## I79_001178, 60S ribosomal protein L6, Cricetulus griseus [G3GU30]

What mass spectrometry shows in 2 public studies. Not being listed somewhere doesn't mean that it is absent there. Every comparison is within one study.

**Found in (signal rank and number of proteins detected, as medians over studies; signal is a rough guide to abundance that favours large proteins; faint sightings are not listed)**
* CHO-K1 cells  rank 1300 of 4400 (1 study)
* CHO-K1GS cells  rank 1800 of 4700 (1 study)

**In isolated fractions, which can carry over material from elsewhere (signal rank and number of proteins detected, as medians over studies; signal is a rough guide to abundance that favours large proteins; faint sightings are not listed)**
* CHO cells, subcellular fractions pooled  rank 820 of 4600 (1 study)